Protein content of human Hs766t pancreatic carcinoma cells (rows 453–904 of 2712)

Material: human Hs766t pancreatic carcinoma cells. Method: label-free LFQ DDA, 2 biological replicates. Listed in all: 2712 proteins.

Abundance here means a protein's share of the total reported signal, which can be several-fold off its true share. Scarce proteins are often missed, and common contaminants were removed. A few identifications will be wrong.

| rank | gene | abundance (%) | found in |
| --- | --- | --- | --- |
| 453 | ANXA7 | 0.037 | 2/2 |
| 454 | FUS | 0.037 | 2/2 |
| 455 | ATP2A2 | 0.037 | 2/2 |
| 456 | ACAD9 | 0.037 | 2/2 |
| 457 | UBE2V1 | 0.037 | 2/2 |
| 458 | RPL31 | 0.037 | 2/2 |
| 459 | AKR1C3 | 0.037 | 2/2 |
| 460 | CNN2 | 0.037 | 2/2 |
| 461 | RAB14 | 0.037 | 2/2 |
| 462 | EIF2S2 | 0.037 | 2/2 |
| 463 | ECH1 | 0.037 | 2/2 |
| 464 | SYPL1 | 0.037 | 2/2 |
| 465 | ETFB | 0.036 | 2/2 |
| 466 | PSMA3 | 0.036 | 2/2 |
| 467 | FARSB | 0.036 | 2/2 |
| 468 | ADIRF | 0.036 | 2/2 |
| 469 | ALDH18A1 | 0.036 | 2/2 |
| 470 | CYB5R3 | 0.036 | 2/2 |
| 471 | HNRNPR | 0.036 | 2/2 |
| 472 | NUMA1 | 0.036 | 2/2 |
| 473 | RPS27 | 0.036 | 2/2 |
| 474 | ANP32A | 0.035 | 2/2 |
| 475 | ILF2 | 0.035 | 2/2 |
| 476 | SQSTM1 | 0.035 | 2/2 |
| 477 | DNAJA1 | 0.035 | 2/2 |
| 478 | LIMA1 | 0.035 | 2/2 |
| 479 | PDHB | 0.035 | 2/2 |
| 480 | GLS | 0.035 | 2/2 |
| 481 | HNRNPUL2 | 0.035 | 2/2 |
| 482 | GNB1 | 0.035 | 2/2 |
| 483 | HNRNPA0 | 0.035 | 2/2 |
| 484 | RPL26L1 | 0.035 | 2/2 |
| 485 | SRSF1 | 0.035 | 2/2 |
| 486 | STMN1 | 0.035 | 2/2 |
| 487 | SDCBP | 0.035 | 2/2 |
| 488 | APRT | 0.035 | 2/2 |
| 489 | VAT1 | 0.034 | 2/2 |
| 490 | DDX17 | 0.034 | 2/2 |
| 491 | EIF3E | 0.034 | 2/2 |
| 492 | RALY | 0.034 | 2/2 |
| 493 | PARP1 | 0.034 | 2/2 |
| 494 | POP1 | 0.034 | 2/2 |
| 495 | AHSA1 | 0.034 | 2/2 |
| 496 | GLRX3 | 0.034 | 2/2 |
| 497 | IDH2 | 0.034 | 2/2 |
| 498 | CMPK1 | 0.034 | 2/2 |
| 499 | SNRPD2 | 0.034 | 2/2 |
| 500 | ADSS2 | 0.034 | 2/2 |
| 501 | ATAD3A | 0.034 | 2/2 |
| 502 | TUBA1C | 0.033 | 2/2 |
| 503 | QARS1 | 0.033 | 2/2 |
| 504 | SSB | 0.033 | 2/2 |
| 505 | RBBP7 | 0.033 | 2/2 |
| 506 | ERH | 0.033 | 2/2 |
| 507 | SLC7A5 | 0.033 | 2/2 |
| 508 | TES | 0.033 | 2/2 |
| 509 | NARS1 | 0.033 | 2/2 |
| 510 | PDLIM5 | 0.033 | 2/2 |
| 511 | EIF4H | 0.033 | 2/2 |
| 512 | PSMC6 | 0.032 | 2/2 |
| 513 | GART | 0.032 | 2/2 |
| 514 | SF3B3 | 0.032 | 2/2 |
| 515 | ALDH7A1 | 0.032 | 2/2 |
| 516 | LAMC1 | 0.032 | 2/2 |
| 517 | GDI1 | 0.032 | 2/2 |
| 518 | CORO1B | 0.032 | 2/2 |
| 519 | RAB2A/RAB2B | 0.031 | 2/2 |
| 520 | SEC31A | 0.031 | 2/2 |
| 521 | FH | 0.031 | 2/2 |
| 522 | MTCH2 | 0.031 | 2/2 |
| 523 | ARPC1B | 0.031 | 2/2 |
| 524 | HARS1 | 0.031 | 2/2 |
| 525 | CAND1 | 0.031 | 2/2 |
| 526 | HSD17B4 | 0.031 | 2/2 |
| 527 | NT5E | 0.031 | 2/2 |
| 528 | NNMT | 0.031 | 2/2 |
| 529 | RPS7 | 0.03 | 2/2 |
| 530 | SRSF7 | 0.03 | 2/2 |
| 531 | RUVBL2 | 0.03 | 2/2 |
| 532 | EIF3I | 0.03 | 2/2 |
| 533 | EIF3L | 0.03 | 2/2 |
| 534 | AKR1A1 | 0.03 | 2/2 |
| 535 | NPEPPS | 0.03 | 2/2 |
| 536 | OAT | 0.03 | 2/2 |
| 537 | DDX1 | 0.03 | 2/2 |
| 538 | ATOX1 | 0.03 | 2/2 |
| 539 | CYB5B | 0.03 | 2/2 |
| 540 | PIR | 0.03 | 2/2 |
| 541 | LAMA5 | 0.03 | 2/2 |
| 542 | BLVRB | 0.03 | 2/2 |
| 543 | DDOST | 0.03 | 2/2 |
| 544 | PSMD1 | 0.03 | 2/2 |
| 545 | IPO7 | 0.029 | 2/2 |
| 546 | OAS3 | 0.029 | 2/2 |
| 547 | SRSF3 | 0.029 | 2/2 |
| 548 | ATP5PF | 0.029 | 2/2 |
| 549 | CTNNB1 | 0.029 | 2/2 |
| 550 | ETFA | 0.029 | 2/2 |
| 551 | CLTB | 0.029 | 2/2 |
| 552 | CYC1 | 0.029 | 2/2 |
| 553 | SNRPB/SNRPN | 0.029 | 2/2 |
| 554 | RAB1A | 0.029 | 2/2 |
| 555 | BOLA2 | 0.029 | 2/2 |
| 556 | PRPS1 | 0.029 | 2/2 |
| 557 | RPS17 | 0.029 | 2/2 |
| 558 | TMPO | 0.029 | 2/2 |
| 559 | ACOT7 | 0.029 | 2/2 |
| 560 | PRMT1 | 0.029 | 2/2 |
| 561 | LRRC59 | 0.029 | 2/2 |
| 562 | HPRT1 | 0.029 | 2/2 |
| 563 | VARS1 | 0.029 | 2/2 |
| 564 | PLAT | 0.029 | 2/2 |
| 565 | ERP44 | 0.028 | 2/2 |
| 566 | PSMD4 | 0.028 | 2/2 |
| 567 | PODXL | 0.028 | 2/2 |
| 568 | RPN2 | 0.028 | 2/2 |
| 569 | MAP4 | 0.028 | 2/2 |
| 570 | PSMC5 | 0.028 | 2/2 |
| 571 | ETF1 | 0.028 | 2/2 |
| 572 | KCTD12 | 0.028 | 2/2 |
| 573 | GOT1 | 0.028 | 2/2 |
| 574 | CSRP1 | 0.028 | 2/2 |
| 575 | C1QBP | 0.028 | 2/2 |
| 576 | PSMC3 | 0.028 | 2/2 |
| 577 | SLIRP | 0.028 | 2/2 |
| 578 | HUWE1 | 0.028 | 2/2 |
| 579 | AKR1C2 | 0.028 | 2/2 |
| 580 | RPS5 | 0.028 | 2/2 |
| 581 | NASP | 0.028 | 2/2 |
| 582 | ARPC5 | 0.028 | 2/2 |
| 583 | NSFL1C | 0.028 | 2/2 |
| 584 | GFPT1 | 0.027 | 2/2 |
| 585 | CRIP2 | 0.027 | 2/2 |
| 586 | CBX3 | 0.027 | 2/2 |
| 587 | RCN1 | 0.027 | 2/2 |
| 588 | OGDH | 0.027 | 2/2 |
| 589 | OAS2 | 0.027 | 2/2 |
| 590 | COX5B | 0.027 | 2/2 |
| 591 | RTN4 | 0.027 | 2/2 |
| 592 | DIAPH1 | 0.027 | 2/2 |
| 593 | RPS26/RPS26P11 | 0.027 | 2/2 |
| 594 | SF3B2 | 0.027 | 2/2 |
| 595 | ABCC1 | 0.027 | 2/2 |
| 596 | PRDX4 | 0.027 | 2/2 |
| 597 | RPL34 | 0.026 | 2/2 |
| 598 | PRPF8 | 0.026 | 2/2 |
| 599 | APMAP | 0.026 | 2/2 |
| 600 | RANGAP1 | 0.026 | 2/2 |
| 601 | SF3B1 | 0.026 | 2/2 |
| 602 | EPHA2 | 0.026 | 2/2 |
| 603 | ACSL3 | 0.026 | 2/2 |
| 604 | RAP1B/RAP1BL | 0.026 | 2/2 |
| 605 | ACTR1A | 0.026 | 2/2 |
| 606 | ARPC3 | 0.026 | 2/2 |
| 607 | PPP2CA | 0.026 | 2/2 |
| 608 | RPLP1 | 0.026 | 2/2 |
| 609 | SSBP1 | 0.026 | 2/2 |
| 610 | CNPY2 | 0.026 | 2/2 |
| 611 | PAK2 | 0.026 | 2/2 |
| 612 | TRIM25 | 0.026 | 2/2 |
| 613 | SNRPD3 | 0.026 | 2/2 |
| 614 | AP1B1 | 0.026 | 2/2 |
| 615 | GCN1 | 0.026 | 2/2 |
| 616 | RPS24 | 0.026 | 2/2 |
| 617 | TPR | 0.026 | 2/2 |
| 618 | EPHX1 | 0.026 | 2/2 |
| 619 | DDX6 | 0.025 | 2/2 |
| 620 | CLU | 0.025 | 2/2 |
| 621 | NANS | 0.025 | 2/2 |
| 622 | PRPF19 | 0.025 | 2/2 |
| 623 | MT2A/MT1M/MT1G | 0.025 | 2/2 |
| 624 | SCRN1 | 0.025 | 2/2 |
| 625 | AIMP1 | 0.025 | 2/2 |
| 626 | YWHAH | 0.025 | 2/2 |
| 627 | USO1 | 0.025 | 2/2 |
| 628 | RPL19 | 0.025 | 2/2 |
| 629 | SDHB | 0.025 | 2/2 |
| 630 | ALDH2 | 0.025 | 2/2 |
| 631 | GNAI2 | 0.025 | 2/2 |
| 632 | DLST | 0.025 | 2/2 |
| 633 | GNB2 | 0.025 | 2/2 |
| 634 | PFDN2 | 0.025 | 2/2 |
| 635 | MAT2A | 0.024 | 2/2 |
| 636 | CDK1 | 0.024 | 2/2 |
| 637 | CORO1C | 0.024 | 2/2 |
| 638 | PDHA1 | 0.024 | 2/2 |
| 639 | ATP5F1D | 0.024 | 2/2 |
| 640 | ADK | 0.024 | 2/2 |
| 641 | GSTK1 | 0.024 | 2/2 |
| 642 | UBE2L3 | 0.024 | 2/2 |
| 643 | TXNRD1 | 0.024 | 2/2 |
| 644 | RCC1 | 0.024 | 2/2 |
| 645 | BANF1 | 0.024 | 2/2 |
| 646 | TNPO1 | 0.024 | 2/2 |
| 647 | XPO7 | 0.024 | 2/2 |
| 648 | CHMP4B | 0.024 | 2/2 |
| 649 | TBCA | 0.024 | 2/2 |
| 650 | SLC25A24 | 0.024 | 2/2 |
| 651 | PGLS | 0.024 | 2/2 |
| 652 | LRRC47 | 0.023 | 2/2 |
| 653 | PNP | 0.023 | 2/2 |
| 654 | APEX1 | 0.023 | 2/2 |
| 655 | PFKFB2 | 0.023 | 2/2 |
| 656 | LUC7L2 | 0.023 | 2/2 |
| 657 | PSME2 | 0.023 | 2/2 |
| 658 | RPL23 | 0.023 | 2/2 |
| 659 | RPL14 | 0.023 | 2/2 |
| 660 | CD70 | 0.023 | 2/2 |
| 661 | SRI | 0.023 | 2/2 |
| 662 | PSMD5 | 0.023 | 2/2 |
| 663 | IARS2 | 0.023 | 2/2 |
| 664 | ATP1B1 | 0.023 | 2/2 |
| 665 | CAPRIN1 | 0.023 | 2/2 |
| 666 | RPL38 | 0.023 | 2/2 |
| 667 | RBM3 | 0.023 | 2/2 |
| 668 | SRSF6 | 0.023 | 2/2 |
| 669 | MTPN | 0.023 | 2/2 |
| 670 | PSMD13 | 0.023 | 2/2 |
| 671 | PSMC1 | 0.023 | 2/2 |
| 672 | SF3A1 | 0.023 | 2/2 |
| 673 | NNT | 0.023 | 2/2 |
| 674 | ATP5PB | 0.023 | 2/2 |
| 675 | TNKS1BP1 | 0.023 | 2/2 |
| 676 | SUGT1 | 0.022 | 2/2 |
| 677 | PYGL | 0.022 | 2/2 |
| 678 | RPL29 | 0.022 | 2/2 |
| 679 | TIMP3 | 0.022 | 2/2 |
| 680 | NCEH1 | 0.022 | 2/2 |
| 681 | STRAP | 0.022 | 2/2 |
| 682 | PABPC1 | 0.022 | 2/2 |
| 683 | CPNE3 | 0.022 | 2/2 |
| 684 | GMPS | 0.022 | 2/2 |
| 685 | MACROH2A1 | 0.022 | 2/2 |
| 686 | MYL1/MYL3 | 0.022 | 2/2 |
| 687 | CD9 | 0.022 | 2/2 |
| 688 | SUCLA2 | 0.022 | 2/2 |
| 689 | MTAP | 0.022 | 2/2 |
| 690 | ATP5PD | 0.022 | 2/2 |
| 691 | DYNLL1 | 0.022 | 2/2 |
| 692 | ELOB | 0.022 | 2/2 |
| 693 | ATL3 | 0.022 | 2/2 |
| 694 | SRM | 0.022 | 2/2 |
| 695 | CDC42 | 0.022 | 2/2 |
| 696 | SERPINB6 | 0.021 | 2/2 |
| 697 | ARPC4 | 0.021 | 2/2 |
| 698 | EFTUD2 | 0.021 | 2/2 |
| 699 | ERP29 | 0.021 | 2/2 |
| 700 | H1-5 | 0.021 | 2/2 |
| 701 | KHDRBS1 | 0.021 | 2/2 |
| 702 | RTCB | 0.021 | 2/2 |
| 703 | H2AZ2/H2AZ1 | 0.021 | 2/2 |
| 704 | EFHD2 | 0.021 | 2/2 |
| 705 | PALLD | 0.021 | 2/2 |
| 706 | TXNDC17 | 0.021 | 2/2 |
| 707 | S100A13 | 0.021 | 2/2 |
| 708 | GLO1 | 0.021 | 2/2 |
| 709 | PDCD6 | 0.021 | 2/2 |
| 710 | LONP1 | 0.021 | 2/2 |
| 711 | TOMM34 | 0.021 | 2/2 |
| 712 | STAU1 | 0.021 | 2/2 |
| 713 | RPS29 | 0.021 | 2/2 |
| 714 | EMD | 0.021 | 2/2 |
| 715 | CSDE1 | 0.021 | 2/2 |
| 716 | GPD2 | 0.021 | 2/2 |
| 717 | HSP90AB2P | 0.021 | 2/2 |
| 718 | ADH5 | 0.021 | 2/2 |
| 719 | EIF4G2 | 0.021 | 2/2 |
| 720 | PSMC4 | 0.021 | 2/2 |
| 721 | NDUFAB1 | 0.021 | 2/2 |
| 722 | MYH14 | 0.02 | 2/2 |
| 723 | NDUFS1 | 0.02 | 2/2 |
| 724 | LGALS3BP | 0.02 | 2/2 |
| 725 | ITM2B | 0.02 | 2/2 |
| 726 | MYO1B | 0.02 | 2/2 |
| 727 | PPM1F | 0.02 | 2/2 |
| 728 | PGM1 | 0.02 | 2/2 |
| 729 | DLAT | 0.02 | 2/2 |
| 730 | SUPT16H | 0.02 | 2/2 |
| 731 | SRSF2 | 0.02 | 2/2 |
| 732 | ABCE1 | 0.02 | 2/2 |
| 733 | EIF3F | 0.02 | 2/2 |
| 734 | VPS26A | 0.02 | 2/2 |
| 735 | FTH1 | 0.02 | 2/2 |
| 736 | LMAN2 | 0.02 | 2/2 |
| 737 | PSMB4 | 0.02 | 2/2 |
| 738 | SUB1 | 0.02 | 2/2 |
| 739 | SBDS | 0.02 | 2/2 |
| 740 | DEK | 0.02 | 2/2 |
| 741 | UQCRB | 0.02 | 2/2 |
| 742 | SNU13 | 0.02 | 2/2 |
| 743 | ACADM | 0.02 | 2/2 |
| 744 | CKB | 0.02 | 2/2 |
| 745 | SNAP23 | 0.02 | 2/2 |
| 746 | TXNL1 | 0.02 | 2/2 |
| 747 | DCTN2 | 0.019 | 2/2 |
| 748 | ELAVL1 | 0.019 | 2/2 |
| 749 | UBQLN1 | 0.019 | 2/2 |
| 750 | NSUN2 | 0.019 | 2/2 |
| 751 | RHOG | 0.019 | 2/2 |
| 752 | HIBCH | 0.019 | 2/2 |
| 753 | LMO7 | 0.019 | 2/2 |
| 754 | ANP32B | 0.019 | 2/2 |
| 755 | CHMP7 | 0.019 | 1/2 |
| 756 | IFIT1 | 0.019 | 2/2 |
| 757 | SSRP1 | 0.019 | 2/2 |
| 758 | ASS1 | 0.019 | 2/2 |
| 759 | CUL4B | 0.019 | 2/2 |
| 760 | CAPG | 0.019 | 2/2 |
| 761 | PSMB3 | 0.019 | 2/2 |
| 762 | ACOT9 | 0.019 | 2/2 |
| 763 | CDC37 | 0.019 | 2/2 |
| 764 | EIF3D | 0.019 | 2/2 |
| 765 | MARS1 | 0.019 | 2/2 |
| 766 | ARHGDIB | 0.019 | 2/2 |
| 767 | SPTBN5 | 0.019 | 1/2 |
| 768 | NIBAN2 | 0.019 | 2/2 |
| 769 | PSMB2 | 0.019 | 2/2 |
| 770 | ETHE1 | 0.019 | 2/2 |
| 771 | TJP2 | 0.018 | 2/2 |
| 772 | MANF | 0.018 | 2/2 |
| 773 | HM13 | 0.018 | 2/2 |
| 774 | LRRFIP1 | 0.018 | 2/2 |
| 775 | NUDT5 | 0.018 | 2/2 |
| 776 | ATPAF1 | 0.018 | 1/2 |
| 777 | FARSA | 0.018 | 2/2 |
| 778 | RPL35A | 0.018 | 2/2 |
| 779 | ATP1B3 | 0.018 | 2/2 |
| 780 | CALD1 | 0.018 | 2/2 |
| 781 | DNM1L | 0.018 | 2/2 |
| 782 | NDRG1 | 0.018 | 2/2 |
| 783 | DHX15 | 0.018 | 2/2 |
| 784 | ACAA2 | 0.018 | 2/2 |
| 785 | MYO1C | 0.018 | 2/2 |
| 786 | VPS29 | 0.018 | 2/2 |
| 787 | COX5A | 0.018 | 2/2 |
| 788 | GFUS | 0.018 | 2/2 |
| 789 | DPP3 | 0.018 | 2/2 |
| 790 | FAM3C | 0.018 | 2/2 |
| 791 | BAG3 | 0.018 | 2/2 |
| 792 | FBL | 0.018 | 2/2 |
| 793 | NUP93 | 0.018 | 2/2 |
| 794 | FUBP3 | 0.018 | 2/2 |
| 795 | SNRNP70 | 0.018 | 2/2 |
| 796 | MACF1 | 0.018 | 2/2 |
| 797 | LGALS3 | 0.018 | 2/2 |
| 798 | FHL2 | 0.018 | 2/2 |
| 799 | GRPEL1 | 0.018 | 2/2 |
| 800 | BUB3 | 0.018 | 2/2 |
| 801 | ESD | 0.018 | 2/2 |
| 802 | NAP1L4 | 0.018 | 2/2 |
| 803 | ADAR | 0.018 | 2/2 |
| 804 | EIF4A3 | 0.018 | 2/2 |
| 805 | EIF3M | 0.018 | 2/2 |
| 806 | HNRNPDL | 0.018 | 2/2 |
| 807 | PNPT1 | 0.018 | 2/2 |
| 808 | CTSB | 0.017 | 2/2 |
| 809 | HLA-B | 0.017 | 2/2 |
| 810 | ATP6V1A | 0.017 | 2/2 |
| 811 | SARNP | 0.017 | 2/2 |
| 812 | MYDGF | 0.017 | 2/2 |
| 813 | ELOC | 0.017 | 2/2 |
| 814 | BZW1 | 0.017 | 2/2 |
| 815 | MAPK1 | 0.017 | 2/2 |
| 816 | PSMD12 | 0.017 | 2/2 |
| 817 | POFUT1 | 0.017 | 2/2 |
| 818 | PAFAH1B2 | 0.017 | 2/2 |
| 819 | RBM14 | 0.017 | 2/2 |
| 820 | PSMD6 | 0.017 | 2/2 |
| 821 | ERO1A | 0.017 | 2/2 |
| 822 | AP2B1 | 0.017 | 2/2 |
| 823 | ARHGAP1 | 0.017 | 2/2 |
| 824 | PUF60 | 0.017 | 2/2 |
| 825 | UBAP2L | 0.017 | 2/2 |
| 826 | PSMD3 | 0.017 | 2/2 |
| 827 | UCHL3 | 0.017 | 2/2 |
| 828 | VAMP2 | 0.016 | 2/2 |
| 829 | EIF3K | 0.016 | 2/2 |
| 830 | EIF3H | 0.016 | 2/2 |
| 831 | SARS1 | 0.016 | 2/2 |
| 832 | RPS10/RPS10P5 | 0.016 | 2/2 |
| 833 | GGCT | 0.016 | 2/2 |
| 834 | AP2A1 | 0.016 | 2/2 |
| 835 | PFAS | 0.016 | 2/2 |
| 836 | CCAR2 | 0.016 | 2/2 |
| 837 | SEC13 | 0.016 | 2/2 |
| 838 | UPF1 | 0.016 | 2/2 |
| 839 | ALDH9A1 | 0.016 | 2/2 |
| 840 | MGST2 | 0.016 | 2/2 |
| 841 | USP5 | 0.016 | 2/2 |
| 842 | PFDN6 | 0.016 | 2/2 |
| 843 | CRTAP | 0.016 | 2/2 |
| 844 | FKBP3 | 0.016 | 2/2 |
| 845 | RAB5C | 0.016 | 2/2 |
| 846 | REXO2 | 0.016 | 2/2 |
| 847 | RPL36AL/RPL36A | 0.016 | 1/2 |
| 848 | DDX21 | 0.016 | 2/2 |
| 849 | IL18 | 0.016 | 2/2 |
| 850 | NEK7 | 0.016 | 2/2 |
| 851 | RPS15 | 0.016 | 1/2 |
| 852 | STOML2 | 0.016 | 2/2 |
| 853 | SKP1 | 0.016 | 2/2 |
| 854 | LASP1 | 0.016 | 2/2 |
| 855 | UBA6 | 0.016 | 2/2 |
| 856 | SAR1A | 0.016 | 2/2 |
| 857 | MCCC2 | 0.016 | 2/2 |
| 858 | DTYMK | 0.016 | 2/2 |
| 859 | HMGB2 | 0.016 | 2/2 |
| 860 | FAM120A | 0.016 | 2/2 |
| 861 | SWAP70 | 0.016 | 2/2 |
| 862 | TTC1 | 0.015 | 2/2 |
| 863 | UGP2 | 0.015 | 2/2 |
| 864 | LMAN1 | 0.015 | 2/2 |
| 865 | SNRPF | 0.015 | 2/2 |
| 866 | RCC2 | 0.015 | 2/2 |
| 867 | SMC1A | 0.015 | 2/2 |
| 868 | DYNC1I2 | 0.015 | 2/2 |
| 869 | TRIP6 | 0.015 | 2/2 |
| 870 | CAD | 0.015 | 2/2 |
| 871 | TARDBP | 0.015 | 2/2 |
| 872 | S100A16 | 0.015 | 2/2 |
| 873 | COPE | 0.015 | 2/2 |
| 874 | ZYX | 0.015 | 2/2 |
| 875 | EIF5 | 0.015 | 2/2 |
| 876 | TTLL12 | 0.015 | 2/2 |
| 877 | TMED10 | 0.015 | 2/2 |
| 878 | THOP1 | 0.015 | 2/2 |
| 879 | PTPN1 | 0.015 | 2/2 |
| 880 | U2AF2 | 0.015 | 2/2 |
| 881 | MT-CO2 | 0.015 | 2/2 |
| 882 | EHD4 | 0.015 | 2/2 |
| 883 | FKBP10 | 0.015 | 2/2 |
| 884 | EIF2A | 0.015 | 2/2 |
| 885 | APOL2 | 0.015 | 2/2 |
| 886 | BRIX1 | 0.015 | 2/2 |
| 887 | EWSR1 | 0.015 | 2/2 |
| 888 | APP | 0.015 | 2/2 |
| 889 | PPA2 | 0.015 | 2/2 |
| 890 | PDP1 | 0.015 | 2/2 |
| 891 | EIF3G | 0.015 | 2/2 |
| 892 | RPL37A | 0.015 | 2/2 |
| 893 | TMOD3 | 0.015 | 2/2 |
| 894 | CES2 | 0.015 | 2/2 |
| 895 | EIF2AK2 | 0.015 | 2/2 |
| 896 | LAMB1 | 0.014 | 2/2 |
| 897 | TMED9 | 0.014 | 2/2 |
| 898 | MAT2B | 0.014 | 2/2 |
| 899 | ECI1 | 0.014 | 2/2 |
| 900 | IDE | 0.014 | 2/2 |
| 901 | DBNL | 0.014 | 2/2 |
| 902 | RPS23 | 0.014 | 2/2 |
| 903 | THRAP3 | 0.014 | 2/2 |
| 904 | RAB10 | 0.014 | 2/2 |